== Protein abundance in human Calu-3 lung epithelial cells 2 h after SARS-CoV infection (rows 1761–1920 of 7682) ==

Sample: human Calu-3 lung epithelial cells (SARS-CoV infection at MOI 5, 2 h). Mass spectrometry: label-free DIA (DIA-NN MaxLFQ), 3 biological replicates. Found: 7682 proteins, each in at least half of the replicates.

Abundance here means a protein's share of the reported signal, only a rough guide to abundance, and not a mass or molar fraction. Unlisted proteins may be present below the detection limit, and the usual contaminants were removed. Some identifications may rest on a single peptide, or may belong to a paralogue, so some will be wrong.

WDR77 (Methylosome protein WDR77): 82 ppm; PFKL (ATP-dependent 6-phosphofructokinase, liver type): 81 ppm; THBS1 (Thrombospondin-1): 81 ppm; DRAP1 (Dr1-associated corepressor): 81 ppm; CYP51A1 (Lanosterol 14-alpha demethylase): 81 ppm; RAB13 (Ras-related protein Rab-13): 81 ppm; COLGALT1 (Procollagen galactosyltransferase 1): 81 ppm; FAM50A (Protein FAM50A): 81 ppm; HK2 (Hexokinase-2): 81 ppm; PURA (Transcriptional activator protein Pur-alpha): 81 ppm; EDC4 (Enhancer of mRNA-decapping protein 4): 80 ppm; MRPL46 (Large ribosomal subunit protein mL46): 80 ppm; POLR1C (DNA-directed RNA polymerases I and III subunit RPAC1): 80 ppm; PBXIP1 (Pre-B-cell leukemia transcription factor-interacting protein 1): 80 ppm; CASK (Peripheral plasma membrane protein CASK): 80 ppm; HID1 (Protein HID1): 80 ppm; XPNPEP3 (Xaa-Pro aminopeptidase 3): 80 ppm; LMO7 (LIM domain only protein 7): 80 ppm; PRPF31 (U4/U6 small nuclear ribonucleoprotein Prp31): 80 ppm; PYCARD (Apoptosis-associated speck-like protein containing a CARD): 79 ppm; PCDH1 (Protocadherin-1): 79 ppm; BAIAP2 (Brain-specific angiogenesis inhibitor 1-associated protein 2): 79 ppm; TCERG1 (Transcription elongation regulator 1): 79 ppm; TMED3 (Transmembrane emp24 domain-containing protein 3): 79 ppm; NUDCD2 (NudC domain-containing protein 2): 79 ppm; BPGM (Bisphosphoglycerate mutase): 79 ppm; MUC1 (Mucin-1): 79 ppm; RBBP4 (Histone-binding protein RBBP4): 79 ppm.
DCXR (L-xylulose reductase): 79 ppm; RBMS2 (RNA-binding motif, single-stranded-interacting protein 2): 79 ppm; HNMT (Histamine N-methyltransferase): 79 ppm; DCTN3 (Dynactin subunit 3): 79 ppm; HAT1 (Histone acetyltransferase type B catalytic subunit): 79 ppm; ANKRD22 (Ankyrin repeat domain-containing protein 22): 79 ppm; RRP12 (RRP12-like protein): 79 ppm; MAP2K3 (Dual specificity mitogen-activated protein kinase kinase 3): 79 ppm; NEDD4L (E3 ubiquitin-protein ligase NEDD4-like): 79 ppm; IVD (Isovaleryl-CoA dehydrogenase, mitochondrial): 78 ppm; SACM1L (Phosphatidylinositol-3-phosphatase SAC1): 78 ppm; VKORC1 (Vitamin K epoxide reductase complex subunit 1): 78 ppm; MRPL3 (Large ribosomal subunit protein uL3m): 78 ppm; GOLGA1 (Golgin subfamily A member 1): 78 ppm; STX12 (Syntaxin-12): 78 ppm; SCIN (Scinderin): 78 ppm; FIP1L1 (Pre-mRNA 3'-end-processing factor FIP1): 78 ppm; GPS1 (COP9 signalosome complex subunit 1): 78 ppm; SEC16A (Protein transport protein Sec16A): 78 ppm; DDX39A (ATP-dependent RNA helicase DDX39A): 78 ppm; SMARCC1 (SWI/SNF complex subunit SMARCC1): 78 ppm; NT5E (5'-nucleotidase): 78 ppm; DDRGK1 (DDRGK domain-containing protein 1): 78 ppm; NCOA5 (Nuclear receptor coactivator 5): 78 ppm; CAMK2D (Calcium/calmodulin-dependent protein kinase type II subunit delta): 78 ppm; WDR6 (tRNA (34-2'-O)-methyltransferase regulator WDR6): 78 ppm; PDCD10 (Programmed cell death protein 10): 78 ppm; RFC5 (Replication factor C subunit 5): 78 ppm.
CSNK1A1 (Casein kinase I isoform alpha): 78 ppm; ARL6IP1 (ADP-ribosylation factor-like protein 6-interacting protein 1): 77 ppm; PPP5C (Serine/threonine-protein phosphatase 5): 77 ppm; IRGQ (Immunity-related GTPase family Q protein): 77 ppm; NAA15 (N-alpha-acetyltransferase 15, NatA auxiliary subunit): 77 ppm; SNW1 (SNW domain-containing protein 1): 77 ppm; PPP3CA (Protein phosphatase 3 catalytic subunit alpha): 77 ppm; ANXA6 (Annexin A6): 77 ppm; GNG12 (Guanine nucleotide-binding protein G(I)/G(S)/G(O) subunit gamma-12): 77 ppm; NMES1 (Normal mucosa of esophagus-specific gene 1 protein): 77 ppm; PRKAR1A (cAMP-dependent protein kinase type I-alpha regulatory subunit): 77 ppm; WDR12 (Ribosome biogenesis protein WDR12): 77 ppm; PEF1 (Peflin): 77 ppm; PHF6 (PHD finger protein 6): 77 ppm; ATP6AP1 (V-type proton ATPase subunit S1): 77 ppm; PARP4 (Protein mono-ADP-ribosyltransferase PARP4): 77 ppm; SRSF10 (Serine/arginine-rich splicing factor 10): 77 ppm; RPS27L (Ribosomal protein eS27-like): 77 ppm; MYG1 (MYG1 exonuclease): 77 ppm; PSMD10 (26S proteasome non-ATPase regulatory subunit 10): 77 ppm; RBM47 (RNA-binding protein 47): 77 ppm; CTNNBL1 (Beta-catenin-like protein 1): 77 ppm; RPL7L1 (Ribosomal protein uL30-like): 77 ppm; SELENOT (Thioredoxin reductase-like selenoprotein T): 76 ppm; TOR1AIP2 (Torsin-1A-interacting protein 2, isoform IFRG15): 76 ppm; ARHGEF1 (Rho guanine nucleotide exchange factor 1): 76 ppm; RHEB (GTP-binding protein Rheb): 76 ppm; ZFPL1 (Zinc finger protein-like 1): 76 ppm.
GALK2 (N-acetylgalactosamine kinase): 76 ppm; EMC2 (ER membrane protein complex subunit 2): 76 ppm; GNB2 (Guanine nucleotide-binding protein G(I)/G(S)/G(T) subunit beta-2): 76 ppm; HSBP1 (Heat shock factor-binding protein 1): 76 ppm; LAMA3 (Laminin subunit alpha-3): 76 ppm; KIAA1671 (Uncharacterized protein KIAA1671): 76 ppm; LMAN2L (VIP36-like protein): 76 ppm; MAPRE2 (Microtubule-associated protein RP/EB family member 2): 76 ppm; TBL3 (Transducin beta-like protein 3): 76 ppm; NPLOC4 (Nuclear protein localization protein 4 homolog): 76 ppm; PTPN11 (Tyrosine-protein phosphatase non-receptor type 11): 76 ppm; HAGH (Hydroxyacylglutathione hydrolase, mitochondrial): 76 ppm; PNN (Pinin): 76 ppm; COA7 (Cytochrome c oxidase assembly factor 7): 76 ppm; MYO1B (Unconventional myosin-Ib): 75 ppm; IL1RAP (Interleukin-1 receptor accessory protein): 75 ppm; PVR (Poliovirus receptor): 75 ppm; WBP2 (WW domain-binding protein 2): 75 ppm; PPP1R14B (Protein phosphatase 1 regulatory subunit 14B): 75 ppm; NT5DC1 (5'-nucleotidase domain-containing protein 1): 75 ppm; AMBRA1 (Activating molecule in BECN1-regulated autophagy protein 1): 75 ppm; CELF1 (CUGBP Elav-like family member 1): 75 ppm; AP3D1 (AP-3 complex subunit delta-1): 75 ppm; PC (Pyruvate carboxylase, mitochondrial): 75 ppm; SMARCA5 (SWI/SNF-related matrix-associated actin-dependent regulator of chromatin subfamily A member 5): 75 ppm; ARPP19 (cAMP-regulated phosphoprotein 19): 75 ppm; LAGE3 (EKC/KEOPS complex subunit LAGE3): 75 ppm; MTA2 (Metastasis-associated protein MTA2): 75 ppm.
PLXNB2 (Plexin-B2): 75 ppm; AGPAT5 (1-acyl-sn-glycerol-3-phosphate acyltransferase epsilon): 75 ppm; PTTG1IP (Pituitary tumor-transforming gene 1 protein-interacting protein): 75 ppm; RETSAT (All-trans-retinol 13,14-reductase): 75 ppm; UBA3 (NEDD8-activating enzyme E1 catalytic subunit): 75 ppm; MRPL39 (Large ribosomal subunit protein mL39): 75 ppm; EGLN1 (Egl nine homolog 1): 75 ppm; MTREX (Exosome RNA helicase MTR4): 75 ppm; NUMA1 (Nuclear mitotic apparatus protein 1): 75 ppm; SDC1 (Syndecan-1): 75 ppm; RHOT2 (Mitochondrial Rho GTPase 2): 74 ppm; SYNE1 (Nesprin-1): 74 ppm; PRR15 (Proline-rich protein 15): 74 ppm; APOE (Apolipoprotein E): 74 ppm; LXN (Latexin): 74 ppm; ACOT8 (Acyl-coenzyme A thioesterase 8): 74 ppm; QDPR (Dihydropteridine reductase): 74 ppm; GGH (Gamma-glutamyl hydrolase): 74 ppm; COX7A2L (Cytochrome c oxidase subunit 7A2-like, mitochondrial): 74 ppm; IRF3 (Interferon regulatory factor 3): 74 ppm; PGM3 (Phosphoacetylglucosamine mutase): 74 ppm; DPY19L1 (Protein C-mannosyl-transferase DPY19L1): 74 ppm; SCAMP4 (Secretory carrier-associated membrane protein 4): 74 ppm; FAM120A (Constitutive coactivator of PPAR-gamma-like protein 1): 74 ppm; IFI16 (Gamma-interferon-inducible protein 16): 74 ppm; POLR2A (DNA-directed RNA polymerase II subunit RPB1): 74 ppm; PMPCB (Mitochondrial-processing peptidase subunit beta): 74 ppm; A1BG (Alpha-1B-glycoprotein): 74 ppm.
RBM17 (Splicing factor 45): 74 ppm; ATP6V0A1 (V-type proton ATPase 116 kDa subunit a 1): 74 ppm; PSIP1 (PC4 and SFRS1-interacting protein): 74 ppm; MMAB (Corrinoid adenosyltransferase MMAB): 74 ppm; BCCIP (BRCA2 and CDKN1A-interacting protein): 74 ppm; TBC1D15 (TBC1 domain family member 15): 74 ppm; SF3B6 (Splicing factor 3B subunit 6): 74 ppm; LSM14A (Protein LSM14 homolog A): 74 ppm; ALDH1A1 (Aldehyde dehydrogenase 1A1): 73 ppm; SUMF2 (Inactive C-alpha-formylglycine-generating enzyme 2): 73 ppm; POF1B (Protein POF1B): 73 ppm; ACSM3 (Acyl-coenzyme A synthetase ACSM3, mitochondrial): 73 ppm; ACADM (Acyl-CoA dehydrogenase C-4 to C-12 straight chain isoform 3): 73 ppm; GOLPH3 (Golgi phosphoprotein 3): 73 ppm; MRPL55 (Large ribosomal subunit protein mL55): 73 ppm; EXOSC6 (Exosome complex component MTR3): 73 ppm; NFU1 (NFU1 iron-sulfur cluster scaffold homolog, mitochondrial): 73 ppm; HEATR1 (HEAT repeat-containing protein 1): 73 ppm; PRKRA (Interferon-inducible double-stranded RNA-dependent protein kinase activator A): 73 ppm; TPM2 (Tropomyosin beta chain): 73 ppm.